Gallus gallus SIKE1 (Uncharacterized protein)

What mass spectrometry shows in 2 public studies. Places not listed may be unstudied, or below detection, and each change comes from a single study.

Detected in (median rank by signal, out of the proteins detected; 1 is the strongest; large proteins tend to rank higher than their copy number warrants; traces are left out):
DT40 cells  no. 4000 of 6100 (1 study)

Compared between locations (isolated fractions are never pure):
Gallus gallus embryo cells; migrasomes (collagen) vs cell body: 2.3× lower (n=3)
Gallus gallus embryo cells; migrasomes (trypsin) vs cell body: 2.4× lower (n=2)